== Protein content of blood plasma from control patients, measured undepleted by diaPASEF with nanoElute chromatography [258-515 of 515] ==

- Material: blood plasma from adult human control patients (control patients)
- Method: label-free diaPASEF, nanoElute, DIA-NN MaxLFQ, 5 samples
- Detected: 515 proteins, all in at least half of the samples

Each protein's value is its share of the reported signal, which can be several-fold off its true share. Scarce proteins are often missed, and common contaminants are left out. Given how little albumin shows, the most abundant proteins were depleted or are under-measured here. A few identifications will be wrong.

258. Amine oxidase [copper-containing] 3 (AOC3)	160 ppm
259. Neural cell adhesion molecule 1 (NCAM1)	160 ppm
260. Collectin-11 (COLEC11)	160 ppm
261. Transaldolase (TALDO1)	160 ppm, seen in 4 of 5
262. Adipocyte plasma membrane-associated protein (APMAP)	160 ppm
263. Dipeptidyl peptidase 4 (DPP4)	160 ppm
264. Vasorin (VASN)	160 ppm
265. Angiogenin (ANG)	160 ppm
266. Probable non-functional immunoglobulin heavy variable 3-38 (IGHV3-38)	150 ppm
267. Protein S100-A9 (S100A9)	150 ppm
268. Immunoglobulin kappa variable 3D-20 (IGKV3D-20)	150 ppm, seen in 4 of 5
269. Plastin-2 (LCP1)	150 ppm
270. Basement membrane-specific heparan sulfate proteoglycan core protein (HSPG2)	150 ppm
271. Mast/stem cell growth factor receptor Kit (KIT)	150 ppm
272. Thrombospondin-4 (THBS4)	150 ppm
273. Carbonic anhydrase 1 (CA1)	150 ppm
274. Talin-1 (TLN1)	140 ppm
275. A disintegrin and metalloproteinase with thrombospondin motifs 13 (ADAMTS13)	140 ppm
276. IgGFc-binding protein (FCGBP)	140 ppm
277. Myosin-9 (MYH9)	130 ppm
278. Fructose-bisphosphate aldolase A (ALDOA)	130 ppm
279. Neural cell adhesion molecule L1-like protein (CHL1)	130 ppm
280. Prostaglandin-H2 D-isomerase (PTGDS)	130 ppm
281. Mannosyl-oligosaccharide 1,2-alpha-mannosidase IA (MAN1A1)	130 ppm
282. Vascular cell adhesion protein 1 (VCAM1)	130 ppm
283. Cofilin-1 (CFL1)	130 ppm
284. Autotaxin (ENPP2)	120 ppm
285. Hemoglobin subunit gamma-2 (HBG2)	120 ppm, seen in 4 of 5
286. Insulin-like growth factor-binding protein 2 (IGFBP2)	120 ppm
287. Immunoglobulin heavy variable 6-1 (IGHV6-1)	110 ppm
288. Aminopeptidase N (ANPEP)	110 ppm
289. Aggrecan core protein (ACAN)	110 ppm
290. Di-N-acetylchitobiase (CTBS)	100 ppm
291. Integrin alpha-IIb (ITGA2B)	100 ppm
292. Junction plakoglobin (JUP)	100 ppm
293. Tropomyosin alpha-4 chain (TPM4)	100 ppm
294. Periostin (POSTN)	100 ppm
295. Gamma-glutamyl hydrolase (GGH)	100 ppm
296. Catalase (CAT)	100 ppm
297. Transgelin-2 (TAGLN2)	100 ppm
298. Bone marrow proteoglycan (PRG2)	100 ppm
299. Vinculin (VCL)	100 ppm
300. Intercellular adhesion molecule 1 (ICAM1)	99 ppm
301. Integrin beta-3 (ITGB3)	97 ppm
302. Ribonuclease 4 (RNASE4)	97 ppm
303. HLA class I histocompatibility antigen, A alpha chain (HLA-A)	96 ppm
304. Cathepsin D (CTSD)	95 ppm
305. Retinoic acid receptor responder protein 2 (RARRES2)	94 ppm
306. Peroxiredoxin-1 (PRDX1)	94 ppm
307. Procollagen C-endopeptidase enhancer 1 (PCOLCE)	94 ppm
308. Serpin A11 (SERPINA11)	93 ppm
309. Tubulin beta-1 chain (TUBB1)	93 ppm
310. Coagulation factor VII (F7)	92 ppm
311. Osteomodulin (OMD)	92 ppm
312. Target of Nesh-SH3 (ABI3BP)	90 ppm
313. CD109 antigen (CD109)	89 ppm
314. Fermitin family homolog 3 (FERMT3)	88 ppm
315. Alpha-enolase (ENO1)	88 ppm
316. Insulin-like growth factor-binding protein 6 (IGFBP6)	83 ppm
317. SPARC-like protein 1 (SPARCL1)	83 ppm
318. Xaa-Pro dipeptidase (PEPD)	81 ppm
319. Noelin (OLFM1)	80 ppm
320. Tenascin (TNC)	78 ppm
321. Protein disulfide-isomerase A3 (PDIA3)	78 ppm
322. Peptidyl-prolyl cis-trans isomerase A (PPIA)	78 ppm
323. Exostosin-like 2 (EXTL2)	78 ppm, seen in 4 of 5
324. Out at first protein homolog (OAF)	77 ppm, seen in 4 of 5
325. 14-3-3 protein zeta/delta (YWHAZ)	77 ppm
326. Pyruvate kinase PKM (PKM)	77 ppm
327. Immunoglobulin heavy variable 2-5 (IGHV2-5)	76 ppm
328. ADP-ribosylation factor 3 (ARF3/ARF1)	75 ppm
329. Thioredoxin (TXN)	75 ppm
330. Neuropilin-1 (NRP1)	74 ppm
331. Intercellular adhesion molecule 3 (ICAM3)	72 ppm
332. Alpha-actinin-1 (ACTN1)	72 ppm
333. Histone H4 (H4C1)	71 ppm
334. Platelet glycoprotein Ib beta chain (GP1BB)	70 ppm
335. Cell surface glycoprotein MUC18 (MCAM)	70 ppm
336. Myosin light polypeptide 6 (MYL6)	70 ppm
337. Glutathione S-transferase omega-1 (GSTO1)	69 ppm
338. Scavenger receptor cysteine-rich type 1 protein M130 (CD163)	69 ppm
339. Voltage-dependent calcium channel subunit alpha-2/delta-1 (CACNA2D1)	66 ppm
340. Beta-Ala-His dipeptidase (CNDP1)	66 ppm
341. SPARC (SPARC)	64 ppm
342. Platelet glycoprotein V (GP5)	64 ppm
343. Collagen alpha-1(I) chain (COL1A1)	64 ppm
344. LIM and senescent cell antigen-like-containing domain protein 1 (LIMS1)	63 ppm
345. L-lactate dehydrogenase A chain (LDHA)	63 ppm
346. Anthrax toxin receptor 2 (ANTXR2)	61 ppm
347. Glutathione reductase, mitochondrial (GSR)	61 ppm
348. Multiple inositol polyphosphate phosphatase 1 (MINPP1)	61 ppm
349. Coiled-coil domain-containing protein 40 (CCDC40)	60 ppm
350. Extracellular superoxide dismutase [Cu-Zn] (SOD3)	60 ppm
351. Immunoglobulin heavy variable 4-4 (IGHV4-4)	60 ppm, seen in 3 of 5
352. Low affinity immunoglobulin gamma Fc region receptor III-A (FCGR3A)	59 ppm
353. Collagen alpha-1(XVIII) chain (COL18A1)	59 ppm
354. Inhibin beta C chain (INHBC)	59 ppm
355. Cadherin-1 (CDH1)	58 ppm
356. Ankyrin repeat domain-containing protein 17 (ANKRD17)	58 ppm, seen in 3 of 5
357. Immunoglobulin heavy variable 1-24 (IGHV1-24)	57 ppm, seen in 4 of 5
358. Insulin-like growth factor-binding protein 5 (IGFBP5)	56 ppm
359. Triosephosphate isomerase (TPI1)	56 ppm
360. Myosin regulatory light polypeptide 9 (MYL9)	55 ppm
361. Fatty acid-binding protein 5 (FABP5)	55 ppm
362. Elongation factor 1-alpha 1 (EEF1A1/EEF1A1P5)	54 ppm
363. Proprotein convertase subtilisin/kexin type 9 (PCSK9)	53 ppm
364. Integrin alpha-2 (ITGA2)	53 ppm
365. Integrin beta-1 (ITGB1)	52 ppm
366. Collectin-10 (COLEC10)	51 ppm
367. Ras-related protein Rab-8A (RAB8A/RAB10/RAB1A/…)	51 ppm, seen in 4 of 5
368. Coronin-1A (CORO1A)	50 ppm
369. Macrophage colony-stimulating factor 1 receptor (CSF1R)	49 ppm
370. Bleomycin hydrolase (BLMH)	49 ppm
371. Tubulin alpha-4A chain (TUBA4A)	49 ppm
372. CD166 antigen (ALCAM)	49 ppm
373. Immunoglobulin lambda variable 3-12 (IGLV3-12)	49 ppm, seen in 4 of 5
374. Intelectin-1 (ITLN1)	48 ppm
375. Flavin reductase (NADPH) (BLVRB)	48 ppm
376. Fibulin-5 (FBLN5)	48 ppm
377. Prolyl endopeptidase FAP (FAP)	47 ppm
378. Adenosylhomocysteinase (AHCY)	47 ppm, seen in 4 of 5
379. Peroxiredoxin-6 (PRDX6)	47 ppm
380. GDH/6PGL endoplasmic bifunctional protein (H6PD)	46 ppm
381. Latent-transforming growth factor beta-binding protein 1 (LTBP1)	46 ppm
382. Stomatin (STOM)	46 ppm
383. Arginase-1 (ARG1)	45 ppm
384. Immunoglobulin heavy variable 1-46 (IGHV1-46)	45 ppm
385. Multimerin-1 (MMRN1)	45 ppm
386. Histone H2B type 1-K (H2BC12/H2BC11/H2BC17/…)	45 ppm, seen in 3 of 5
387. Pantetheinase (VNN1)	44 ppm
388. Immunoglobulin superfamily containing leucine-rich repeat protein (ISLR)	44 ppm
389. Cartilage intermediate layer protein 2 (CILP2)	44 ppm
390. Carbonic anhydrase 2 (CA2)	44 ppm
391. Ras suppressor protein 1 (RSU1)	44 ppm
392. Serum amyloid A-1 protein (SAA1)	43 ppm, seen in 4 of 5
393. Adenylyl cyclase-associated protein 1 (CAP1)	43 ppm
394. ICOS ligand (ICOSLG)	43 ppm, seen in 4 of 5
395. 72 kDa type IV collagenase (MMP2)	43 ppm
396. Moesin (MSN)	42 ppm
397. Immunoglobulin heavy variable 1-18 (IGHV1-18)	42 ppm
398. Endoplasmin (HSP90B1)	42 ppm
399. Desmoglein-2 (DSG2)	41 ppm
400. Complement component C1q receptor (CD93)	41 ppm
401. Chloride intracellular channel protein 1 (CLIC1)	40 ppm, seen in 4 of 5
402. BPI fold-containing family B member 1 (BPIFB1)	40 ppm, seen in 4 of 5
403. Tubulin beta chain (TUBB)	40 ppm
404. Cadherin-13 (CDH13)	39 ppm
405. Complement receptor type 2 (CR2)	38 ppm
406. Dermatopontin (DPT)	38 ppm, seen in 4 of 5
407. Calpain-1 catalytic subunit (CAPN1)	38 ppm, seen in 3 of 5
408. Superoxide dismutase [Cu-Zn] (SOD1)	38 ppm, seen in 4 of 5
409. ADAM DEC1 (ADAMDEC1)	37 ppm
410. GTP-binding nuclear protein Ran (RAN)	37 ppm, seen in 4 of 5
411. Fibrillin-1 (FBN1)	37 ppm
412. Alpha-mannosidase 2 (MAN2A1)	36 ppm
413. Heat shock cognate 71 kDa protein (HSPA8)	36 ppm
414. Angiopoietin-related protein 6 (ANGPTL6)	36 ppm
415. Protein-L-isoaspartate(D-aspartate) O-methyltransferase (PCMT1)	35 ppm, seen in 4 of 5
416. Heat shock protein HSP 90-alpha (HSP90AA1)	35 ppm
417. Immunoglobulin heavy constant epsilon (IGHE)	34 ppm
418. Immunoglobulin kappa variable 2D-30 (IGKV2D-30)	34 ppm, seen in 4 of 5
419. Poliovirus receptor (PVR)	33 ppm
420. Protein S100-A4 (S100A4)	33 ppm
421. Fructose-bisphosphate aldolase B (ALDOB)	32 ppm
422. Prolow-density lipoprotein receptor-related protein 1 (LRP1)	32 ppm
423. Nucleoside diphosphate kinase A (NME1)	31 ppm, seen in 4 of 5
424. Collagen alpha-2(XI) chain (COL11A2)	31 ppm, seen in 4 of 5
425. Immunoglobulin kappa light chain (P0DOX7)	31 ppm, seen in 4 of 5
426. Neutrophil elastase (ELANE)	31 ppm, seen in 3 of 5
427. Plakophilin-1 (PKP1)	31 ppm
428. Band 3 anion transport protein (SLC4A1)	30 ppm
429. Fibrinogen-like protein 1 (FGL1)	30 ppm, seen in 4 of 5
430. Lymphatic vessel endothelial hyaluronic acid receptor 1 (LYVE1)	29 ppm, seen in 3 of 5
431. Endothelial protein C receptor (PROCR)	29 ppm
432. Purine nucleoside phosphorylase (PNP)	29 ppm
433. Contactin-1 (CNTN1)	29 ppm
434. WD repeat-containing protein 1 (WDR1)	28 ppm
435. Progranulin (GRN)	28 ppm, seen in 4 of 5
436. Neogenin (NEO1)	28 ppm
437. Receptor-type tyrosine-protein phosphatase gamma (PTPRG)	28 ppm
438. Platelet-activating factor acetylhydrolase (PLA2G7)	27 ppm, seen in 3 of 5
439. Serglycin (SRGN)	27 ppm, seen in 3 of 5
440. Leukocyte immunoglobulin-like receptor subfamily A member 3 (LILRA3)	26 ppm, seen in 4 of 5
441. Annexin A2 (ANXA2)	25 ppm
442. F-box only protein 50 (NCCRP1)	25 ppm, seen in 4 of 5
443. Phosphoglycerate kinase 1 (PGK1)	25 ppm
444. Scaffold protein ILK (ILK)	24 ppm, seen in 3 of 5
445. Proteasome subunit alpha type-5 (PSMA5)	24 ppm, seen in 3 of 5
446. Follistatin-related protein 1 (FSTL1)	24 ppm
447. Neutral alpha-glucosidase AB (GANAB)	24 ppm
448. ATP-dependent 6-phosphofructokinase, liver type (PFKL)	23 ppm, seen in 4 of 5
449. Receptor-type tyrosine-protein phosphatase eta (PTPRJ)	23 ppm
450. Glucose-6-phosphate isomerase (GPI)	22 ppm
451. Nidogen-1 (NID1)	22 ppm
452. Caveolae-associated protein 2 (CAVIN2)	22 ppm, seen in 3 of 5
453. Amyloid-beta precursor protein (APP)	22 ppm
454. Neuropilin-2 (NRP2)	22 ppm
455. Myeloperoxidase (MPO)	21 ppm
456. Insulin-like growth factor-binding protein 1 (IGFBP1)	21 ppm, seen in 4 of 5
457. Dermokine (DMKN)	21 ppm
458. Zyxin (ZYX)	21 ppm, seen in 4 of 5
459. Immunoglobulin heavy variable 2-70D (IGHV2-70D)	21 ppm, seen in 4 of 5
460. Pancreatic adenocarcinoma up-regulated factor (ZG16B)	21 ppm, seen in 3 of 5
461. Leukocyte elastase inhibitor (SERPINB1)	20 ppm
462. Neuronal cell adhesion molecule (NRCAM)	20 ppm, seen in 4 of 5
463. Gamma-glutamylcyclotransferase (GGCT)	20 ppm
464. Galectin-related protein (LGALSL)	20 ppm
465. Adhesion G-protein coupled receptor G6 (ADGRG6)	19 ppm, seen in 3 of 5
466. Vasodilator-stimulated phosphoprotein (VASP)	19 ppm
467. Macrophage mannose receptor 1 (MRC1)	19 ppm
468. Roundabout homolog 4 (ROBO4)	18 ppm, seen in 3 of 5
469. ADAMTS-like protein 4 (ADAMTSL4)	18 ppm
470. Four and a half LIM domains protein 1 (FHL1)	18 ppm, seen in 3 of 5
471. Immunoglobulin lambda variable 5-37 (IGLV5-37)	18 ppm, seen in 4 of 5
472. Protein disulfide-isomerase (P4HB)	18 ppm
473. Proteasome subunit beta type-4 (PSMB4)	18 ppm, seen in 3 of 5
474. Protocadherin-12 (PCDH12)	18 ppm
475. PDZ and LIM domain protein 1 (PDLIM1)	17 ppm
476. N-acetylglucosamine-1-phosphotransferase subunit gamma (GNPTG)	17 ppm, seen in 3 of 5
477. Transitional endoplasmic reticulum ATPase (VCP)	17 ppm, seen in 4 of 5
478. Pleckstrin (PLEK)	16 ppm, seen in 3 of 5
479. Hyaluronidase-1 (HYAL1)	16 ppm, seen in 3 of 5
480. 14-3-3 protein gamma (YWHAG)	16 ppm, seen in 3 of 5
481. Proteasome subunit beta type-1 (PSMB1)	16 ppm, seen in 3 of 5
482. Semaphorin-4B (SEMA4B)	15 ppm, seen in 3 of 5
483. Alpha-synuclein (SNCA)	15 ppm
484. C-C motif chemokine 14 (CCL14)	15 ppm, seen in 4 of 5
485. Transforming protein RhoA (RHOA)	15 ppm, seen in 4 of 5
486. Actin-related protein 3 (ACTR3)	14 ppm, seen in 3 of 5
487. SH3 domain-binding glutamic acid-rich-like protein 3 (SH3BGRL3)	14 ppm, seen in 3 of 5
488. Phosphatidylethanolamine-binding protein 4 (PEBP4)	14 ppm, seen in 4 of 5
489. Trans-Golgi network integral membrane protein 2 (TGOLN2)	14 ppm
490. Alkaline phosphatase, tissue-nonspecific isozyme (ALPL)	13 ppm, seen in 3 of 5
491. Leukotriene A-4 hydrolase (LTA4H)	13 ppm
492. Coronin-1C (CORO1C)	13 ppm, seen in 4 of 5
493. Pancreatic alpha-amylase (AMY2A/AMY1B/AMY1C/…)	12 ppm, seen in 4 of 5
494. Malate dehydrogenase, cytoplasmic (MDH1)	12 ppm, seen in 3 of 5
495. N-acetyllactosaminide beta-1,3-N-acetylglucosaminyltransferase 2 (B3GNT2)	12 ppm, seen in 4 of 5
496. Macrophage receptor MARCO (MARCO)	12 ppm
497. Histidine ammonia-lyase (HAL)	11 ppm, seen in 3 of 5
498. Heat shock 70 kDa protein 1A (HSPA1A/HSPA1B)	10 ppm, seen in 3 of 5
499. Serum amyloid A-2 protein (SAA2)	9.9 ppm, seen in 3 of 5
500. Fumarylacetoacetase (FAH)	9.6 ppm, seen in 3 of 5
501. Plasma alpha-L-fucosidase (FUCA2)	9.5 ppm, seen in 3 of 5
502. Angiotensin-converting enzyme (ACE)	9.2 ppm, seen in 3 of 5
503. Beta-parvin (PARVB)	8.4 ppm, seen in 3 of 5
504. Phosphoglycerate mutase 2 (PGAM2/PGAM1)	8.1 ppm, seen in 3 of 5
505. Bisphosphoglycerate mutase (BPGM)	7.7 ppm, seen in 4 of 5
506. 6-phosphogluconate dehydrogenase, decarboxylating (PGD)	7.6 ppm, seen in 3 of 5
507. Phosphatidylethanolamine-binding protein 1 (PEBP1)	7.3 ppm, seen in 3 of 5
508. Immunoglobulin lambda variable 5-52 (IGLV5-52)	6.3 ppm, seen in 3 of 5
509. Creatine kinase M-type (CKM)	6.2 ppm, seen in 3 of 5
510. Ribonuclease inhibitor (RNH1)	6.2 ppm, seen in 3 of 5
511. Cathepsin B (CTSB)	5.7 ppm, seen in 3 of 5
512. Neutrophil gelatinase-associated lipocalin (LCN2)	5.4 ppm, seen in 3 of 5
513. S-formylglutathione hydrolase (ESD)	3.9 ppm, seen in 3 of 5
514. Transketolase (TKT)	3.7 ppm, seen in 3 of 5
515. Lysosomal protective protein (CTSA)	3.4 ppm, seen in 3 of 5